## EIF2B2, eukaryotic translation initiation factor 2B, subunit 2 beta, 39kDa in Equus caballus

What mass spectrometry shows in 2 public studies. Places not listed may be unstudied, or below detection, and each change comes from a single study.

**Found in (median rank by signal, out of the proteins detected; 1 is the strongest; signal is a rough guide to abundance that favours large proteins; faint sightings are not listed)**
• myofibroblasts: rank 2100 of 3200 (1 study)
• right atrium: rank 2800 of 4800 (1 study)
• left ventricle: rank 2700 of 4500 (1 study)
• right ventricle: rank 2800 of 4600 (1 study)
• left atrium: rank 2800 of 4500 (1 study)